# Hmgn3 (High mobility group nucleosome-binding domain-containing protein 3) in Rattus norvegicus

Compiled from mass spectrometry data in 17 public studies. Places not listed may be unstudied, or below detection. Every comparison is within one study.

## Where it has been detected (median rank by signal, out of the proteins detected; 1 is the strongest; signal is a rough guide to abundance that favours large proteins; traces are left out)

- submandibular gland: #1300 of 4700 (1 study)
- hippocampus: #1500 of 4800 (3 studies, 1300 to 2800)
- INS-1 832/13 cells: #1600 of 3200 (1 study)
- kidney tubules: #2400 of 5900 (1 study)
- cardiomyocytes: #2200 of 4700 (2 studies, 1800 to 2600)
- INS-1 cells: #2300 of 5000 (1 study)
- neurointermediate lobe of pituitary: #3300 of 7400 (2 studies, 3000 to 3700)
- atrial cardiomyocytes: #2600 of 4400 (1 study)
- glomerulus: #3600 of 6200 (1 study)
- cultured neuronal cells: #3600 of 6300 (1 study)
- heart: #4400 of 6700 (1 study)

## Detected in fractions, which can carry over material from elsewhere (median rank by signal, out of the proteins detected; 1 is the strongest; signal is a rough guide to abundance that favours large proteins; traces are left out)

- INS-1E cells, membranes: #2000 of 9300 (1 study)

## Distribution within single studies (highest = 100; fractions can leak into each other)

- fractions of INS-1E cells: membranes 100, nucleus 12, cytoplasm 10, whole 6

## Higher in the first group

- 7-day myotubes vs undifferentiated myoblasts [membrane-enriched fraction of rat L6 myoblast cell line differentiated into myotubes]: 3.1-fold (n=3)

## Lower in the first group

- ZSF1 obese HFpEF vs WKY control [liver of rats]: 2.2-fold (n=5)

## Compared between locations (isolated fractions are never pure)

- membrane fraction vs total lysate [Rattus norvegicus INS-1E cells]: 13-fold higher (n=3)